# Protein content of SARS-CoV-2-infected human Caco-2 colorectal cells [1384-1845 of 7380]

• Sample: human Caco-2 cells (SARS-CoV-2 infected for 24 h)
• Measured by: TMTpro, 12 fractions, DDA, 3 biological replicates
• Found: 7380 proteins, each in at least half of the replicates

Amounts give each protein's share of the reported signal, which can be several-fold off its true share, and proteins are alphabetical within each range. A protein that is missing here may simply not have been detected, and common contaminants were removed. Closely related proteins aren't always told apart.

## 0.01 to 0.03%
gene	protein	organism
3a	ORF3a protein	Severe acute respiratory syndrome coronavirus 2
A1CF	APOBEC1 complementation factor	Homo sapiens
AAMP	Angio-associated migratory cell protein	Homo sapiens
ACBD3	Golgi resident protein GCP60	Homo sapiens
ACSF2	Medium-chain acyl-CoA ligase ACSF2, mitochondrial	Homo sapiens
ACSL1	Long-chain-fatty-acid--CoA ligase 1	Homo sapiens
ACTR1A	Alpha-centractin	Homo sapiens
ADAM10	Disintegrin and metalloproteinase domain-containing protein 10	Homo sapiens
ADRM1	Proteasomal ubiquitin receptor ADRM1	Homo sapiens
AIP	AH receptor-interacting protein	Homo sapiens
AK2	Adenylate kinase 2, mitochondrial	Homo sapiens
AK3	GTP:AMP phosphotransferase AK3, mitochondrial	Homo sapiens
AKR1A1	Aldo-keto reductase family 1 member A1	Homo sapiens
AKR7A2	Aflatoxin B1 aldehyde reductase member 2	Homo sapiens
ALDH3A2	Aldehyde dehydrogenase family 3 member A2	Homo sapiens
ALDH4A1	Delta-1-pyrroline-5-carboxylate dehydrogenase, mitochondrial	Homo sapiens
ALDH5A1	Succinate-semialdehyde dehydrogenase, mitochondrial	Homo sapiens
ALG5	Dolichyl-phosphate beta-glucosyltransferase	Homo sapiens
ANK3	Ankyrin-3	Homo sapiens
ANLN	Anillin	Homo sapiens
ANXA8L1	Annexin A8-like protein 1	Homo sapiens
AP1M1	AP-1 complex subunit mu-1	Homo sapiens
AP1M2	AP-1 complex subunit mu-2	Homo sapiens
APOBEC3B	DNA dC->dU-editing enzyme APOBEC-3B	Homo sapiens
AQR	RNA helicase aquarius	Homo sapiens
ARF5	ADP-ribosylation factor 5	Homo sapiens
ARFGAP2	ADP-ribosylation factor GTPase-activating protein 2	Homo sapiens
ARFGEF2	Brefeldin A-inhibited guanine nucleotide-exchange protein 2	Homo sapiens
ARFIP1	Arfaptin-1	Homo sapiens
ARGLU1	Arginine and glutamate-rich protein 1	Homo sapiens
ARHGAP18	Rho GTPase-activating protein 18	Homo sapiens
ARID1A	AT-rich interactive domain-containing protein 1A	Homo sapiens
ARL6IP1	ADP-ribosylation factor-like protein 6-interacting protein 1	Homo sapiens
ARL8B	ADP-ribosylation factor-like protein 8B	Homo sapiens
ATAD3B	ATPase family AAA domain-containing protein 3B	Homo sapiens
ATP13A1	Endoplasmic reticulum transmembrane helix translocase	Homo sapiens
ATP2B1	Plasma membrane calcium-transporting ATPase 1	Homo sapiens
ATP2C1	Calcium-transporting ATPase type 2C member 1	Homo sapiens
ATP6V0D1	V-type proton ATPase subunit d 1	Homo sapiens
ATXN10	Ataxin-10	Homo sapiens
BAIAP2L1	BAR/IMD domain-containing adapter protein 2-like 1	Homo sapiens
BCAM	Basal cell adhesion molecule	Homo sapiens
BCCIP	BRCA2 and CDKN1A-interacting protein	Homo sapiens
BLMH	Bleomycin hydrolase	Homo sapiens
BMS1	Ribosome biogenesis protein BMS1 homolog	Homo sapiens
BOP1	Ribosome biogenesis protein BOP1	Homo sapiens
BYSL	Bystin	Homo sapiens
CALB2	Calretinin	Homo sapiens
CARM1	Histone-arginine methyltransferase CARM1	Homo sapiens
CARS1	Cysteine--tRNA ligase, cytoplasmic	Homo sapiens
CCDC124	Coiled-coil domain-containing protein 124	Homo sapiens
CCDC86	Coiled-coil domain-containing protein 86	Homo sapiens
CD44	CD44 antigen	Homo sapiens
CD55	Complement decay-accelerating factor	Homo sapiens
CD59	CD59 glycoprotein	Homo sapiens
CD63	CD63 antigen	Homo sapiens
CDC73	Parafibromin	Homo sapiens
CDK11B	Cyclin-dependent kinase 11B	Homo sapiens
CDK2	Cyclin-dependent kinase 2	Homo sapiens
CELF1	CUGBP Elav-like family member 1	Homo sapiens
CENPV	Centromere protein V	Homo sapiens
CERS2	Ceramide synthase 2	Homo sapiens
CHCHD2	Coiled-coil-helix-coiled-coil-helix domain-containing protein 2	Homo sapiens
CHMP1A	Charged multivesicular body protein 1a	Homo sapiens
CHMP2A	Charged multivesicular body protein 2a	Homo sapiens
CHMP4B	Charged multivesicular body protein 4b	Homo sapiens
CHMP5	Charged multivesicular body protein 5	Homo sapiens
CHP1	Calcineurin B homologous protein 1	Homo sapiens
CHTOP	Chromatin target of PRMT1 protein	Homo sapiens
CISD1	CDGSH iron-sulfur domain-containing protein 1	Homo sapiens
CLIP1	CAP-Gly domain-containing linker protein 1	Homo sapiens
CLPTM1	Putative lipid scramblase CLPTM1	Homo sapiens
COIL	Coilin	Homo sapiens
COLGALT1	Procollagen galactosyltransferase 1	Homo sapiens
COPS5	COP9 signalosome complex subunit 5	Homo sapiens
CPOX	Oxygen-dependent coproporphyrinogen-III oxidase, mitochondrial	Homo sapiens
CPSF1	Cleavage and polyadenylation specificity factor subunit 1	Homo sapiens
CRK	Adapter molecule crk	Homo sapiens
CRKL	Crk-like protein	Homo sapiens
CSNK1A1	Casein kinase I isoform alpha	Homo sapiens
CSNK2B	Casein kinase II subunit beta	Homo sapiens
CSTB	Cystatin-B	Homo sapiens
CTSC	Dipeptidyl peptidase 1	Homo sapiens
CUL3	Cullin-3	Homo sapiens
CYB5R1	NADH-cytochrome b5 reductase 1	Homo sapiens
CYRIB	CYFIP-related Rac1 interactor B	Homo sapiens
DAG1	Dystroglycan 1	Homo sapiens
DAZAP1	DAZ-associated protein 1	Homo sapiens
DCDC2	Doublecortin domain-containing protein 2	Homo sapiens
DCPS	m7GpppX diphosphatase	Homo sapiens
DDX24	ATP-dependent RNA helicase DDX24	Homo sapiens
DDX39B	Spliceosome RNA helicase DDX39B	Homo sapiens
DDX52	Probable ATP-dependent RNA helicase DDX52	Homo sapiens
DDX56	Probable ATP-dependent RNA helicase DDX56	Homo sapiens
DIS3	Exosome complex exonuclease RRP44	Homo sapiens
DNAJC13	DnaJ homolog subfamily C member 13	Homo sapiens
DNAJC19	Mitochondrial import inner membrane translocase subunit TIM14	Homo sapiens
DNAJC2	DnaJ homolog subfamily C member 2	Homo sapiens
DNAJC9	DnaJ homolog subfamily C member 9	Homo sapiens
DNM2	Dynamin-2	Homo sapiens
DNPEP	Aspartyl aminopeptidase	Homo sapiens
DNTTIP2	Deoxynucleotidyltransferase terminal-interacting protein 2	Homo sapiens
DSC2	Desmocollin-2	Homo sapiens
DST	Dystonin	Homo sapiens
DTX3L	E3 ubiquitin-protein ligase DTX3L	Homo sapiens
DUSP3	Dual specificity protein phosphatase 3	Homo sapiens
DYNC1LI1	Cytoplasmic dynein 1 light intermediate chain 1	Homo sapiens
ECHDC1	Ethylmalonyl-CoA decarboxylase	Homo sapiens
EEF1E1	Eukaryotic translation elongation factor 1 epsilon-1	Homo sapiens
EFHD2	EF-hand domain-containing protein D2	Homo sapiens
EIF1	Eukaryotic translation initiation factor 1	Homo sapiens
EIF2B1	Translation initiation factor eIF2B subunit alpha	Homo sapiens
EIF4A2	Eukaryotic initiation factor 4A-II	Homo sapiens
EIF6	Eukaryotic translation initiation factor 6	Homo sapiens
ELAC2	Zinc phosphodiesterase ELAC protein 2	Homo sapiens
EMC7	Endoplasmic reticulum membrane protein complex subunit 7	Homo sapiens
ENPEP	Glutamyl aminopeptidase	Homo sapiens
EPB41L1	Band 4.1-like protein 1	Homo sapiens
ERLIN1	Erlin-1	Homo sapiens
ERLIN2	Erlin-2	Homo sapiens
ERMP1	Endoplasmic reticulum metallopeptidase 1	Homo sapiens
ESRP1	Epithelial splicing regulatory protein 1	Homo sapiens
FAF2	FAS-associated factor 2	Homo sapiens
FAM136A	Protein FAM136A	Homo sapiens
FAM162A	Protein FAM162A	Homo sapiens
FARP1	FERM, ARHGEF and pleckstrin domain-containing protein 1	Homo sapiens
FBXO2	F-box only protein 2	Homo sapiens
FKBP2	Peptidyl-prolyl cis-trans isomerase FKBP2	Homo sapiens
FNBP1L	Formin-binding protein 1-like	Homo sapiens
FOLR1	Folate receptor alpha	Homo sapiens
G3BP2	Ras GTPase-activating protein-binding protein 2	Homo sapiens
GALE	UDP-glucose 4-epimerase	Homo sapiens
GALK1	Galactokinase	Homo sapiens
GALM	Galactose mutarotase	Homo sapiens
GALNT2	Polypeptide N-acetylgalactosaminyltransferase 2	Homo sapiens
GALNT6	Polypeptide N-acetylgalactosaminyltransferase 6	Homo sapiens
GATAD2A	Transcriptional repressor p66-alpha	Homo sapiens
GET3	ATPase GET3	Homo sapiens
GGCT	Gamma-glutamylcyclotransferase	Homo sapiens
GGH	Gamma-glutamyl hydrolase	Homo sapiens
GLS	Glutaminase kidney isoform, mitochondrial	Homo sapiens
GNB2	Guanine nucleotide-binding protein G(I)/G(S)/G(T) subunit beta-2	Homo sapiens
GNL1	Guanine nucleotide-binding protein-like 1	Homo sapiens
GNPAT	Dihydroxyacetone phosphate acyltransferase	Homo sapiens
GNS	N-acetylglucosamine-6-sulfatase	Homo sapiens
GOLGA2	Golgin subfamily A member 2	Homo sapiens
GOLGA3	Golgin subfamily A member 3	Homo sapiens
GOLGA4	Golgin subfamily A member 4	Homo sapiens
GRHPR	Glyoxylate reductase/hydroxypyruvate reductase	Homo sapiens
GRSF1	G-rich sequence factor 1	Homo sapiens
GRWD1	Glutamate-rich WD repeat-containing protein 1	Homo sapiens
GSTK1	Glutathione S-transferase kappa 1	Homo sapiens
GTF2F2	General transcription factor IIF subunit 2	Homo sapiens
GTF3C1	General transcription factor 3C polypeptide 1	Homo sapiens
GTF3C4	General transcription factor 3C polypeptide 4	Homo sapiens
H2AC6	Histone H2A type 1-C	Homo sapiens
H2AX	Histone H2AX	Homo sapiens
H2AZ2	Histone H2A.V	Homo sapiens
H3-3A	Histone H3.3	Homo sapiens
HAT1	Histone acetyltransferase type B catalytic subunit	Homo sapiens
HBS1L	HBS1-like protein	Homo sapiens
HCCS	Holocytochrome c-type synthase	Homo sapiens
HDAC1	Histone deacetylase 1	Homo sapiens
HDGFL2	Hepatoma-derived growth factor-related protein 2	Homo sapiens
HDHD5	Haloacid dehalogenase-like hydrolase domain-containing 5	Homo sapiens
HEBP1	Heme-binding protein 1	Homo sapiens
HELLS	Lymphoid-specific helicase	Homo sapiens
HEXA	Beta-hexosaminidase subunit alpha	Homo sapiens
HGD	Homogentisate 1,2-dioxygenase	Homo sapiens
HIP1R	Huntingtin-interacting protein 1-related protein	Homo sapiens
HLTF	Helicase-like transcription factor	Homo sapiens
HMGB3	High mobility group protein B3	Homo sapiens
HMOX2	Heme oxygenase 2	Homo sapiens
HNRNPH2	Heterogeneous nuclear ribonucleoprotein H2	Homo sapiens
HNRNPLL	Heterogeneous nuclear ribonucleoprotein L-like	Homo sapiens
HSPBP1	Hsp70-binding protein 1	Homo sapiens
HTATSF1	17S U2 SnRNP complex component HTATSF1	Homo sapiens
IDH3B	Isocitrate dehydrogenase [NAD] subunit beta, mitochondrial	Homo sapiens
IFIT3	Interferon-induced protein with tetratricopeptide repeats 3	Homo sapiens
IKBIP	Inhibitor of nuclear factor kappa-B kinase-interacting protein	Homo sapiens
IL18	Interleukin-18	Homo sapiens
ILK	Scaffold protein ILK	Homo sapiens
ILKAP	Integrin-linked kinase-associated serine/threonine phosphatase 2C	Homo sapiens
IRF2BP2	Interferon regulatory factor 2-binding protein 2	Homo sapiens
ITGA6	Integrin alpha-6	Homo sapiens
IVD	Isovaleryl-CoA dehydrogenase, mitochondrial	Homo sapiens
IWS1	Protein IWS1 homolog	Homo sapiens
JPT2	Jupiter microtubule associated homolog 2	Homo sapiens
KDM1A	Lysine-specific histone demethylase 1A	Homo sapiens
KIF2A	Kinesin-like protein KIF2A	Homo sapiens
KIF4A	Chromosome-associated kinesin KIF4A	Homo sapiens
KPNA3	Importin subunit alpha-4	Homo sapiens
LAMC2	Laminin subunit gamma-2	Homo sapiens
LARP4B	La-related protein 4B	Homo sapiens
LEMD2	LEM domain-containing protein 2	Homo sapiens
LEMD3	Inner nuclear membrane protein Man1	Homo sapiens
LGALS3BP	Galectin-3-binding protein	Homo sapiens
LGALS4	Galectin-4	Homo sapiens
LIG1	DNA ligase 1	Homo sapiens
LIG3	DNA ligase 3	Homo sapiens
LNPEP	Leucyl-cystinyl aminopeptidase	Homo sapiens
LSG1	Large subunit GTPase 1 homolog	Homo sapiens
LSM2	U6 snRNA-associated Sm-like protein LSm2	Homo sapiens
LSM6	U6 snRNA-associated Sm-like protein LSm6	Homo sapiens
LYAR	Cell growth-regulating nucleolar protein	Homo sapiens
LYPLA2	Acyl-protein thioesterase 2	Homo sapiens
M6PR	Cation-dependent mannose-6-phosphate receptor	Homo sapiens
MAD2L1	Mitotic spindle assembly checkpoint protein MAD2A	Homo sapiens
MAOB	Amine oxidase [flavin-containing] B	Homo sapiens
MAP7	Ensconsin	Homo sapiens
MBD3	Methyl-CpG-binding domain protein 3	Homo sapiens
MCCC1	Methylcrotonoyl-CoA carboxylase subunit alpha, mitochondrial	Homo sapiens
MDC1	Mediator of DNA damage checkpoint protein 1	Homo sapiens
ME2	NAD-dependent malic enzyme, mitochondrial	Homo sapiens
MFAP1	Microfibrillar-associated protein 1	Homo sapiens
MIA3	Transport and Golgi organization protein 1 homolog	Homo sapiens
MIF	Macrophage migration inhibitory factor	Homo sapiens
MIPEP	Mitochondrial intermediate peptidase	Homo sapiens
MISP	Mitotic interactor and substrate of PLK1	Homo sapiens
MMS19	MMS19 nucleotide excision repair protein homolog	Homo sapiens
MOV10	Helicase MOV-10	Homo sapiens
MPHOSPH10	U3 small nucleolar ribonucleoprotein protein MPP10	Homo sapiens
MRPL11	Large ribosomal subunit protein uL11m	Homo sapiens
MRPL12	Large ribosomal subunit protein bL12m	Homo sapiens
MRPL15	Large ribosomal subunit protein uL15m	Homo sapiens
MRPL16	Large ribosomal subunit protein uL16m	Homo sapiens
MRPL19	Large ribosomal subunit protein bL19m	Homo sapiens
MRPL37	Large ribosomal subunit protein mL37	Homo sapiens
MRPL39	Large ribosomal subunit protein mL39	Homo sapiens
MRPL43	Large ribosomal subunit protein mL43	Homo sapiens
MRPS34	Small ribosomal subunit protein mS34	Homo sapiens
MRPS7	Small ribosomal subunit protein uS7m	Homo sapiens
MRPS9	Small ribosomal subunit protein uS9m	Homo sapiens
MT-CO2	Cytochrome c oxidase subunit 2	Homo sapiens
MTAP	S-methyl-5'-thioadenosine phosphorylase	Homo sapiens
MTHFD1L	Monofunctional C1-tetrahydrofolate synthase, mitochondrial	Homo sapiens
NAA10	N-alpha-acetyltransferase 10	Homo sapiens
NADK2	NAD kinase 2, mitochondrial	Homo sapiens
NAXE	NAD(P)H-hydrate epimerase	Homo sapiens
NCAPG	Condensin complex subunit 3	Homo sapiens
NCAPH	Condensin complex subunit 2	Homo sapiens
NCEH1	Neutral cholesterol ester hydrolase 1	Homo sapiens
NCLN	BOS complex subunit NCLN	Homo sapiens
NDUFA6	NADH dehydrogenase [ubiquinone] 1 alpha subcomplex subunit 6	Homo sapiens
NDUFB10	NADH dehydrogenase [ubiquinone] 1 beta subcomplex subunit 10	Homo sapiens
NDUFS2	NADH dehydrogenase [ubiquinone] iron-sulfur protein 2, mitochondrial	Homo sapiens
NDUFS3	NADH dehydrogenase [ubiquinone] iron-sulfur protein 3, mitochondrial	Homo sapiens
NDUFS6	NADH dehydrogenase [ubiquinone] iron-sulfur protein 6, mitochondrial	Homo sapiens
NEDD8	Ubiquitin-like protein NEDD8	Homo sapiens
NIPBL	Nipped-B-like protein	Homo sapiens
NIPSNAP2	Protein NipSnap homolog 2	Homo sapiens
NLRP2	NACHT, LRR and PYD domains-containing protein 2	Homo sapiens
NOC3L	Nucleolar complex protein 3 homolog	Homo sapiens
NOL6	Nucleolar protein 6	Homo sapiens
NRDC	Nardilysin	Homo sapiens
NTPCR	Cancer-related nucleoside-triphosphatase	Homo sapiens
NUCB1	Nucleobindin-1	Homo sapiens
NUDCD1	NudC domain-containing protein 1	Homo sapiens
NUP37	Nucleoporin Nup37	Homo sapiens
NUP43	Nucleoporin Nup43	Homo sapiens
NUP88	Nuclear pore complex protein Nup88	Homo sapiens
NUTF2	Nuclear transport factor 2	Homo sapiens
NXF1	Nuclear RNA export factor 1	Homo sapiens
OAS1	2'-5'-oligoadenylate synthase 1	Homo sapiens
OCIAD1	OCIA domain-containing protein 1	Homo sapiens
OCLN	Occludin	Homo sapiens
OGFR	Opioid growth factor receptor	Homo sapiens
OXA1L	Mitochondrial inner membrane protein OXA1L	Homo sapiens
PABPN1	Polyadenylate-binding protein 2	Homo sapiens
PAK1IP1	p21-activated protein kinase-interacting protein 1	Homo sapiens
PAPSS1	Bifunctional 3'-phosphoadenosine 5'-phosphosulfate synthase 1	Homo sapiens
PARD6B	Partitioning defective 6 homolog beta	Homo sapiens
PBDC1	Protein PBDC1	Homo sapiens
PBRM1	Protein polybromo-1	Homo sapiens
PCK2	Phosphoenolpyruvate carboxykinase [GTP], mitochondrial	Homo sapiens
PDCD10	Programmed cell death protein 10	Homo sapiens
PDCD5	Programmed cell death protein 5	Homo sapiens
PDCD6	Programmed cell death protein 6	Homo sapiens
PDIA5	Protein disulfide-isomerase A5	Homo sapiens
PELP1	Proline-, glutamic acid- and leucine-rich protein 1	Homo sapiens
PFAS	Phosphoribosylformylglycinamidine synthase	Homo sapiens
PFKL	ATP-dependent 6-phosphofructokinase, liver type	Homo sapiens
PFN2	Profilin-2	Homo sapiens
PGLS	6-phosphogluconolactonase	Homo sapiens
PGM2	Phosphopentomutase	Homo sapiens
PHF3	PHD finger protein 3	Homo sapiens
PIN1	Peptidyl-prolyl cis-trans isomerase NIMA-interacting 1	Homo sapiens
PIR	Pirin	Homo sapiens
PLRG1	Pleiotropic regulator 1	Homo sapiens
PLS1	Plastin-1	Homo sapiens
PML	Protein PML	Homo sapiens
PNP	Purine nucleoside phosphorylase	Homo sapiens
PNPO	Pyridoxine-5'-phosphate oxidase	Homo sapiens
POF1B	Protein POF1B	Homo sapiens
POFUT1	GDP-fucose protein O-fucosyltransferase 1	Homo sapiens
POGLUT3	Protein O-glucosyltransferase 3	Homo sapiens
POLD1	DNA polymerase delta catalytic subunit	Homo sapiens
POLDIP2	Polymerase delta-interacting protein 2	Homo sapiens
PPAN	Suppressor of SWI4 1 homolog	Homo sapiens
PPHLN1	Periphilin-1	Homo sapiens
PPP1CA	Serine/threonine-protein phosphatase PP1-alpha catalytic subunit	Homo sapiens
PPP1R12A	Protein phosphatase 1 regulatory subunit 12A	Homo sapiens
PPP1R8	Nuclear inhibitor of protein phosphatase 1	Homo sapiens
PPP6R3	Serine/threonine-protein phosphatase 6 regulatory subunit 3	Homo sapiens
PPWD1	Peptidylprolyl isomerase domain and WD repeat-containing protein 1	Homo sapiens
PRKAG1	5'-AMP-activated protein kinase subunit gamma-1	Homo sapiens
PRKAR1A	cAMP-dependent protein kinase type I-alpha regulatory subunit	Homo sapiens
PRKCD	Protein kinase C delta type	Homo sapiens
PRPF31	U4/U6 small nuclear ribonucleoprotein Prp31	Homo sapiens
PRRC2A	Protein PRRC2A	Homo sapiens
PSAT1	Phosphoserine aminotransferase	Homo sapiens
PSMD9	26S proteasome non-ATPase regulatory subunit 9	Homo sapiens
PSPH	Phosphoserine phosphatase	Homo sapiens
PTBP3	Polypyrimidine tract-binding protein 3	Homo sapiens
PTCD3	Small ribosomal subunit protein mS39	Homo sapiens
PTPN11	Tyrosine-protein phosphatase non-receptor type 11	Homo sapiens
PURA	Transcriptional activator protein Pur-alpha	Homo sapiens
PYCR2	Pyrroline-5-carboxylate reductase 2	Homo sapiens
PYM1	Partner of Y14 and mago	Homo sapiens
RAB21	Ras-related protein Rab-21	Homo sapiens
RAB3GAP1	Rab3 GTPase-activating protein catalytic subunit	Homo sapiens
RAB8A	Ras-related protein Rab-8A	Homo sapiens
RAD21	Double-strand-break repair protein rad21 homolog	Homo sapiens
RAP1B	Ras-related protein Rap-1b	Homo sapiens
RBBP4	Histone-binding protein RBBP4	Homo sapiens
RBBP7	Histone-binding protein RBBP7	Homo sapiens
RBM10	RNA-binding protein 10	Homo sapiens
RBM34	RNA-binding protein 34	Homo sapiens
RBM8A	RNA-binding protein 8A	Homo sapiens
RBX1	E3 ubiquitin-protein ligase RBX1	Homo sapiens
RDH11	Retinol dehydrogenase 11	Homo sapiens
REXO4	RNA exonuclease 4	Homo sapiens
RFC1	Replication factor C subunit 1	Homo sapiens
RFC2	Replication factor C subunit 2	Homo sapiens
RHEB	GTP-binding protein Rheb	Homo sapiens
RHOG	Rho-related GTP-binding protein RhoG	Homo sapiens
RIDA	2-iminobutanoate/2-iminopropanoate deaminase	Homo sapiens
RIGI	Antiviral innate immune response receptor RIG-I	Homo sapiens
RNF20	E3 ubiquitin-protein ligase BRE1A	Homo sapiens
RNMT	mRNA cap guanine-N(7) methyltransferase	Homo sapiens
ROCK1	Rho-associated protein kinase 1	Homo sapiens
RP2	Protein XRP2	Homo sapiens
RPL26	Large ribosomal subunit protein uL24	Homo sapiens
RPL38	Large ribosomal subunit protein eL38	Homo sapiens
RPL7L1	Ribosomal protein uL30-like	Homo sapiens
RPS6KA3	Ribosomal protein S6 kinase alpha-3	Homo sapiens
RRM2	Ribonucleoside-diphosphate reductase subunit M2	Homo sapiens
RRP15	RRP15-like protein	Homo sapiens
SAMM50	Sorting and assembly machinery component 50 homolog	Homo sapiens
SCAF11	Protein SCAF11	Homo sapiens
SCRIB	Protein scribble homolog	Homo sapiens
SCYL1	N-terminal kinase-like protein	Homo sapiens
SDF4	45 kDa calcium-binding protein	Homo sapiens
SEC13	Protein SEC13 homolog	Homo sapiens
SEH1L	Nucleoporin SEH1	Homo sapiens
SERPINB2	Plasminogen activator inhibitor 2	Homo sapiens
SERPINB6	Serpin B6	Homo sapiens
SETD3	Actin-histidine N-methyltransferase	Homo sapiens
SGTA	Small glutamine-rich tetratricopeptide repeat-containing protein alpha	Homo sapiens
SHMT1	Serine hydroxymethyltransferase, cytosolic	Homo sapiens
SIN3A	Paired amphipathic helix protein Sin3a	Homo sapiens
SKIC8	Superkiller complex protein 8	Homo sapiens
SLC25A10	Mitochondrial dicarboxylate carrier	Homo sapiens
SLC7A5	Large neutral amino acids transporter small subunit 1	Homo sapiens
SLK	STE20-like serine/threonine-protein kinase	Homo sapiens
SMAP	Small acidic protein	Homo sapiens
SMARCE1	SWI/SNF-related matrix-associated actin-dependent regulator of chromatin subfamily E member 1	Homo sapiens
SNRNP40	U5 small nuclear ribonucleoprotein 40 kDa protein	Homo sapiens
SNRPB2	U2 small nuclear ribonucleoprotein B''	Homo sapiens
SNRPC	U1 small nuclear ribonucleoprotein C	Homo sapiens
SNTB2	Beta-2-syntrophin	Homo sapiens
SNX27	Sorting nexin-27	Homo sapiens
SNX3	Sorting nexin-3	Homo sapiens
SPCS1	Signal peptidase complex subunit 1	Homo sapiens
SPINT2	Kunitz-type protease inhibitor 2	Homo sapiens
SQLE	Squalene monooxygenase	Homo sapiens
SQOR	Sulfide:quinone oxidoreductase, mitochondrial	Homo sapiens
SRM	Spermidine synthase	Homo sapiens
SRP9	Signal recognition particle 9 kDa protein	Homo sapiens
SRRM1	Serine/arginine repetitive matrix protein 1	Homo sapiens
SSR4	Translocon-associated protein subunit delta	Homo sapiens
STAG2	Cohesin subunit SA-2	Homo sapiens
STAT3	Signal transducer and activator of transcription 3	Homo sapiens
STIM1	Stromal interaction molecule 1	Homo sapiens
STK24	Serine/threonine-protein kinase 24	Homo sapiens
SUPV3L1	ATP-dependent RNA helicase SUPV3L1, mitochondrial	Homo sapiens
SVIL	Supervillin	Homo sapiens
SYMPK	Symplekin	Homo sapiens
TAF15	TATA-binding protein-associated factor 2N	Homo sapiens
TBL3	Transducin beta-like protein 3	Homo sapiens
TCEA1	Transcription elongation factor A protein 1	Homo sapiens
TGOLN2	Trans-Golgi network integral membrane protein 2	Homo sapiens
THBS1	Thrombospondin-1	Homo sapiens
THEM6	Protein THEM6	Homo sapiens
THOC3	THO complex subunit 3	Homo sapiens
TIMM50	Mitochondrial import inner membrane translocase subunit TIM50	Homo sapiens
TKFC	Triokinase/FMN cyclase	Homo sapiens
TLN2	Talin-2	Homo sapiens
TM9SF3	Transmembrane 9 superfamily member 3	Homo sapiens
TM9SF4	Transmembrane 9 superfamily member 4	Homo sapiens
TMED4	Transmembrane emp24 domain-containing protein 4	Homo sapiens
TMEM109	Voltage-gated monoatomic cation channel TMEM109	Homo sapiens
TMEM43	Transmembrane protein 43	Homo sapiens
TMEM97	Sigma intracellular receptor 2	Homo sapiens
TMT1B	Thiol S-methyltransferase TMT1B	Homo sapiens
TNPO3	Transportin-3	Homo sapiens
TNS3	Tensin-3	Homo sapiens
TOMM20	Mitochondrial import receptor subunit TOM20 homolog	Homo sapiens
TOR1AIP1	Torsin-1A-interacting protein 1	Homo sapiens
TRA2A	Transformer-2 protein homolog alpha	Homo sapiens
TRAM1	Translocating chain-associated membrane protein 1	Homo sapiens
TRIP10	Cdc42-interacting protein 4	Homo sapiens
TRIP11	Thyroid receptor-interacting protein 11	Homo sapiens
TRMT6	tRNA (adenine(58)-N(1))-methyltransferase non-catalytic subunit TRM6	Homo sapiens
TRNT1	CCA tRNA nucleotidyltransferase 1, mitochondrial	Homo sapiens
TSG101	Tumor susceptibility gene 101 protein	Homo sapiens
TTLL12	Tubulin--tyrosine ligase-like protein 12	Homo sapiens
TUBA1C	Tubulin alpha-1C chain	Homo sapiens
TUBB2A	Tubulin beta-2A chain	Homo sapiens
TUBB2B	Tubulin beta-2B chain	Homo sapiens
UBA6	Ubiquitin-like modifier-activating enzyme 6	Homo sapiens
UBE2L3	Ubiquitin-conjugating enzyme E2 L3	Homo sapiens
UBE2Z	Ubiquitin-conjugating enzyme E2 Z	Homo sapiens
UFC1	Ubiquitin-fold modifier-conjugating enzyme 1	Homo sapiens
UNC45A	Protein unc-45 homolog A	Homo sapiens
UQCRH	Cytochrome b-c1 complex subunit 6, mitochondrial	Homo sapiens
USP9X	Ubiquitin carboxyl-terminal hydrolase 9X	Homo sapiens
UTP4	U3 small nucleolar RNA-associated protein 4 homolog	Homo sapiens
VRK1	Serine/threonine-protein kinase VRK1	Homo sapiens
WDHD1	WD repeat and HMG-box DNA-binding protein 1	Homo sapiens
WDR33	pre-mRNA 3' end processing protein WDR33	Homo sapiens
WDR43	WD repeat-containing protein 43	Homo sapiens
WDR5	WD repeat-containing protein 5	Homo sapiens
WDR75	WD repeat-containing protein 75	Homo sapiens
YAP1	Transcriptional coactivator YAP1	Homo sapiens
YBX1	Y-box-binding protein 1	Homo sapiens
YKT6	Synaptobrevin homolog YKT6	Homo sapiens
YME1L1	ATP-dependent zinc metalloprotease YME1L1	Homo sapiens
ZC3H14	Zinc finger CCCH domain-containing protein 14	Homo sapiens
ZPR1	Zinc finger protein ZPR1	Homo sapiens

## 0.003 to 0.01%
gene	protein
ACADM	Medium-chain specific acyl-CoA dehydrogenase, mitochondrial
ATAD3A	ATPase family AAA domain-containing protein 3A
DDAH2	Putative hydrolase DDAH2
DNAJC10	DnaJ homolog subfamily C member 10
EMC1	ER membrane protein complex subunit 1
ERH	Enhancer of rudimentary homolog
EXOSC2	Exosome complex component RRP4
FIP1L1	Pre-mRNA 3'-end-processing factor FIP1
KPNA4	Importin subunit alpha-3
LIMS1	LIM and senescent cell antigen-like-containing domain protein 1
LSR	Lipolysis-stimulated lipoprotein receptor
MRPL28	Large ribosomal subunit protein bL28m
MTCH1	Mitochondrial carrier homolog 1
NCOA5	Nuclear receptor coactivator 5
PAIP1	Polyadenylate-binding protein-interacting protein 1
PARVA	Alpha-parvin
PWP2	Periodic tryptophan protein 2 homolog
ROCK2	Rho-associated protein kinase 2
SEC16A	Protein transport protein Sec16A
SH3GL1	Endophilin-A2
THUMPD1	THUMP domain-containing protein 1
TXNDC12	Thioredoxin domain-containing protein 12